## PC O-37:4

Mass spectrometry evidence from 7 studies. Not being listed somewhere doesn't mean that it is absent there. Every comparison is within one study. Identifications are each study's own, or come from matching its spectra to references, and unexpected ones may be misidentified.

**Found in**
• skeletal muscle (Danio rerio); 1 study
• U2OS cells (Homo sapiens); 1 study
• MIA PaCa-2 cells (Homo sapiens); 1 study
• liver (Mus musculus); 1 study
• blood plasma (Mus musculus); 1 study
• lung (Mus musculus); 1 study
• mPDAC1 cells (Mus musculus); 1 study
• pancreatic cancer cells (Mus musculus); 1 study

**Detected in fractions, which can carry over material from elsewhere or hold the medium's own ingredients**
• skeletal muscle, mitochondria (Mus musculus); 1 study

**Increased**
• KrasG12D; Trp53-null mouse pancreatic ductal adenocarcinoma cells (mPDAC1) cultured in TIFM supplemented with 1.149 mM arginine vs KrasG12D; Trp53-null mouse pancreatic ductal adenocarcinoma cells (mPDAC1) cultured in TIFM | arginine supplementation (1.149 mM) vs none, in TIFM with lipid-replete serum | 2.3-fold (n=3)
• human U2OS osteosarcoma cells expressing Dmr-PERK | dimerizer (24 h) vs untreated | 1.9-fold (n=3)

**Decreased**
• serum of adult mice | whole-body Gclc knockout vs wild type, both tamoxifen-treated | 2.3-fold (n=4)